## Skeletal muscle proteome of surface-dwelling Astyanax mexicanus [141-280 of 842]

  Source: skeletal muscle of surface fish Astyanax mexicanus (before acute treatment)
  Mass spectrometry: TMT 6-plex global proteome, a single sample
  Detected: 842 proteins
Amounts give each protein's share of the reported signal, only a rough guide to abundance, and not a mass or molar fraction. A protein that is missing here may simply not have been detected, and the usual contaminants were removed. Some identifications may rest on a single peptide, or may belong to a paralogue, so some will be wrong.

id,name,abundance (%)
XP_022540087.1,neuroblast differentiation-associated protein AHNAK,0.078
XP_007252904.1,"troponin I, slow skeletal muscle-like",0.076
XP_007255353.1,tropomyosin beta chain isoform X1,0.076
XP_022539656.1,filamin-C isoform X1,0.075
XP_007244797.2,"acetyl-CoA acetyltransferase, mitochondrial",0.075
XP_007230910.1,"NADH-ubiquinone oxidoreductase 75 kDa subunit, mitochondrial-like",0.075
XP_022530269.1,UTP--glucose-1-phosphate uridylyltransferase-like,0.074
XP_007256341.2,"glycogen [starch] synthase, muscle",0.073
XP_007244198.2,calcium-binding mitochondrial carrier protein Aralar1-like,0.073
XP_022518467.1,uncharacterized protein LOC111188870,0.071
XP_007251243.1,parvalbumin-2,0.071
XP_007251351.2,"cytochrome b-c1 complex subunit 2, mitochondrial isoform X2",0.07
XP_007232746.2,"cytochrome b-c1 complex subunit Rieske, mitochondrial",0.069
XP_022529564.1,myosin-7-like,0.069
XP_007260663.2,"malate dehydrogenase, cytoplasmic isoform X1",0.068
XP_022529665.1,"myosin-binding protein C, fast-type isoform X1",0.068
XP_007246559.1,tropomyosin alpha-1 chain isoform X1,0.067
XP_007254286.2,"keratin, type II cytoskeletal 8-like",0.067
XP_007249833.2,tropomodulin-4,0.066
XP_007232730.1,eukaryotic translation initiation factor 5A-1,0.065
XP_007248924.1,succinate--CoA ligase,0.064
XP_022535157.1,"actin, alpha cardiac muscle 1",0.063
XP_022525473.1,vitellogenin-like,0.062
XP_022526265.1,voltage-dependent anion-selective channel protein 3 isoform X2,0.062
XP_007245171.1,"medium-chain specific acyl-CoA dehydrogenase, mitochondrial",0.059
XP_007236533.2,cytochrome b-c1 complex subunit 8,0.058
XP_007247889.1,"ATP synthase subunit f, mitochondrial",0.057
XP_007233197.2,trimeric intracellular cation channel type A,0.056
XP_022526053.1,"glutamate dehydrogenase, mitochondrial",0.055
XP_007236250.1,ankyrin-1 isoform X3,0.055
XP_015460586.1,elongation factor 1-gamma,0.054
XP_022523518.1,"myosin heavy chain, fast skeletal muscle-like",0.054
XP_022528854.1,"cytochrome b-c1 complex subunit 2, mitochondrial-like",0.053
XP_022520154.1,histone H1-like,0.053
XP_007239223.1,cytochrome c oxidase subunit 6C-1,0.053
XP_007238258.2,hemoglobin subunit beta-1-like,0.051
XP_007230092.2,"NADH dehydrogenase [ubiquinone] 1 alpha subcomplex subunit 10, mitochondrial",0.051
XP_015460818.2,superoxide dismutase,0.051
XP_022534265.1,"glycogen phosphorylase, muscle form-like isoform X1",0.051
XP_007245994.1,14-3-3 protein epsilon isoform X1,0.05
XP_007229712.1,14-3-3 protein epsilon,0.049
XP_015463716.2,"thioredoxin-dependent peroxide reductase, mitochondrial",0.049
XP_022539222.1,"NADH dehydrogenase [ubiquinone] iron-sulfur protein 8, mitochondrial-like",0.048
XP_007246554.2,annexin A2,0.047
XP_007230178.2,reticulon-4 isoform X1,0.047
XP_007252464.2,rab GDP dissociation inhibitor beta-like,0.046
XP_022538503.1,serine/threonine-protein kinase Nek4,0.046
XP_007249748.1,T-complex protein 1 subunit gamma,0.045
XP_022535677.1,neuroblast differentiation-associated protein AHNAK,0.045
XP_022536460.1,scavenger receptor class B member 1,0.044
XP_007239906.1,"ATPase inhibitor, mitochondrial",0.044
XP_022529850.1,glycogen debranching enzyme,0.044
XP_022529978.1,uncharacterized protein LOC103022775 isoform X1,0.044
XP_007229921.2,"electron transfer flavoprotein-ubiquinone oxidoreductase, mitochondrial",0.044
XP_022526971.1,"troponin T, cardiac muscle isoforms-like isoform X1",0.044
XP_007241585.2,"myosin light chain 1, cardiac muscle-like",0.043
XP_007237692.1,caveolae-associated protein 4a,0.043
XP_007228414.1,"NADH dehydrogenase [ubiquinone] 1 alpha subcomplex subunit 9, mitochondrial",0.043
XP_007231760.2,protein NipSnap homolog 2,0.043
XP_022537352.1,succinate--CoA ligase,0.043
XP_007247637.2,alpha-actinin-1 isoform X1,0.043
XP_007245488.1,14 kDa phosphohistidine phosphatase-like,0.043
XP_007230704.1,"myosin regulatory light chain 2B, cardiac muscle isoform-like isoform X1",0.042
XP_022536070.1,calcium-binding mitochondrial carrier protein Aralar1 isoform X1,0.042
XP_022519760.1,lipocalin-like,0.042
XP_007258720.1,UDP-N-acetylglucosamine transferase subunit ALG13 homolog,0.041
XP_007249792.2,lamin-A,0.041
XP_007253341.1,"cytochrome b-c1 complex subunit 1, mitochondrial",0.041
XP_007246043.1,"cytochrome c oxidase subunit 7A2, mitochondrial-like",0.04
XP_022521835.1,uncharacterized protein LOC111191356,0.04
XP_022524305.1,protein-glutamine gamma-glutamyltransferase 2-like,0.04
XP_022535056.1,glutathione S-transferase Mu 3,0.04
XP_015463350.2,plectin isoform X1,0.04
XP_007260571.2,"ATP synthase subunit g, mitochondrial",0.039
XP_007253688.1,glutathione S-transferase P,0.039
XP_015463379.1,"dihydrolipoyllysine-residue succinyltransferase component of 2-oxoglutarate dehydrogenase complex, mitochondrial",0.039
XP_007244212.1,kelch-like protein 41b,0.039
XP_007251798.1,"ES1 protein homolog, mitochondrial-like",0.039
XP_007227871.2,NADP-dependent malic enzyme-like,0.038
XP_007250333.1,peptidyl-prolyl cis-trans isomerase A,0.038
XP_022520788.1,sarcalumenin isoform X1,0.038
XP_022541281.1,"aldehyde dehydrogenase, mitochondrial",0.037
XP_022528060.1,voltage-dependent L-type calcium channel subunit beta-1 isoform X1,0.037
XP_007228983.2,"keratin, type I cytoskeletal 19-like",0.036
XP_007244658.1,alpha-actinin-2,0.036
XP_007250546.1,"NADH dehydrogenase [ubiquinone] iron-sulfur protein 4, mitochondrial",0.036
XP_007240436.1,"aspartate aminotransferase, cytoplasmic",0.036
XP_007251513.1,protein/nucleic acid deglycase DJ-1,0.036
XP_007247883.1,"actin, cytoplasmic 1",0.036
XP_007229407.2,peptidyl-prolyl cis-trans isomerase-like,0.035
XP_022532009.1,"asparagine--tRNA ligase, cytoplasmic",0.035
XP_022535643.1,"cytochrome c oxidase subunit 5A, mitochondrial-like isoform X1",0.035
XP_022524359.1,sarcalumenin-like isoform X1,0.035
XP_022522111.1,mitochondrial 2-oxoglutarate/malate carrier protein,0.035
XP_022521866.1,glyceraldehyde-3-phosphate dehydrogenase-like isoform X1,0.035
XP_022521275.1,"succinate dehydrogenase cytochrome b560 subunit, mitochondrial isoform X1",0.034
XP_007249095.1,protein FAM162B-like,0.034
XP_015462161.2,histidine triad nucleotide-binding protein 1,0.034
XP_022526040.1,myozenin-1-like isoform X2,0.034
XP_007253880.2,collagen alpha-1(XII) chain-like isoform X1,0.034
XP_007229166.1,"28S ribosomal protein S36, mitochondrial",0.033
XP_022542278.1,reticulon-1-A-like isoform X2,0.033
XP_007241341.1,"cytochrome c1, heme protein, mitochondrial",0.033
XP_015462861.1,"methylglutaconyl-CoA hydratase, mitochondrial",0.032
XP_022519755.1,"pyruvate dehydrogenase E1 component subunit alpha, mitochondrial-like isoform X1",0.032
XP_007258674.1,"cytochrome c oxidase subunit 4 isoform 1, mitochondrial-like",0.032
XP_022523301.1,"cytochrome c oxidase subunit 7C, mitochondrial",0.032
XP_007234238.2,MICOS complex subunit MIC60 isoform X1,0.032
XP_007243489.1,histone H2A,0.032
XP_022530840.1,immunoglobulin-like and fibronectin type III domain-containing protein 1,0.032
XP_022533924.1,aspartyl/asparaginyl beta-hydroxylase isoform X2,0.032
XP_007260302.1,60S acidic ribosomal protein P2,0.031
XP_022531138.1,gelsolin-like,0.031
XP_022540380.1,"enoyl-CoA hydratase, mitochondrial",0.03
XP_007256874.1,histone H1.0-B,0.03
XP_007249918.1,"troponin C, skeletal muscle-like",0.03
XP_022522809.1,CD81 antigen,0.03
XP_007253008.2,alpha-1-antitrypsin homolog,0.029
XP_007245713.2,acidic leucine-rich nuclear phosphoprotein 32 family member E,0.029
XP_022520771.1,synaptic vesicle membrane protein VAT-1 homolog,0.029
NP_001278186.1,heat shock protein HSP 90-alpha 1-like,0.029
XP_022534578.1,elongation factor 2,0.029
XP_022520866.1,"capping protein, Arp2/3 and myosin-I linker protein 3-like",0.029
XP_007241314.1,40S ribosomal protein S2,0.029
XP_022519365.1,heat shock 70 kDa protein 12A-like,0.028
XP_007252683.3,cold-inducible RNA-binding protein B isoform X1,0.028
XP_007259999.2,tubulin alpha chain-like,0.028
XP_007252182.1,voltage-dependent calcium channel gamma-1 subunit,0.028
XP_007249218.1,60S ribosomal protein L4,0.028
XP_022534635.1,glycogenin-1 isoform X2,0.028
XP_007240426.1,CDGSH iron-sulfur domain-containing protein 1,0.028
XP_007227815.1,"ES1 protein homolog, mitochondrial-like",0.028
XP_022528763.1,cell division cycle 5-like protein,0.028
XP_007259061.2,decorin,0.027
XP_007230636.1,"NADH dehydrogenase [ubiquinone] flavoprotein 1, mitochondrial-like",0.027
XP_007255768.2,reticulon-3-like isoform X1,0.027
XP_022530476.1,dystrophin isoform X1,0.027
XP_007246736.1,translationally-controlled tumor protein,0.026
XP_022527461.1,aldose reductase-like,0.026
XP_007229777.1,peptidyl-prolyl cis-trans isomerase FKBP1B isoform X2,0.026